## PE O-34:3

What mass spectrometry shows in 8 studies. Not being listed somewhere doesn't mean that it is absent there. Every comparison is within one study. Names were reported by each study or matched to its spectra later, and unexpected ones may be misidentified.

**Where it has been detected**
- head (Drosophila melanogaster) — 1 study
- hepatocytes (Homo sapiens) — 1 study
- brain organoids (Homo sapiens) — 1 study
- blood serum (Homo sapiens) — 1 study
- epididymal adipose tissue (Mus musculus) — 1 study
- cerebral cortex (Mus musculus) — 1 study
- liver (Mus musculus) — 1 study
- skeletal muscle (Mus musculus) — 1 study
- brain (Mus musculus) — 1 study
- spinal cord (Mus musculus) — 1 study

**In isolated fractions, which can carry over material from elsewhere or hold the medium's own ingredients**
- skeletal muscle, mitochondria (Mus musculus) — 1 study

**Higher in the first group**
- aged (112 weeks) vs young (8 weeks) — cerebral cortex of male C57BL/6J mice — 2.1x (n=5)
- Cre-positive (Myrf loss) vs Cre-negative, 24 weeks after tamoxifen — spinal cord of Plp1-iCKO-Myrf mice — 1.8x (n=3)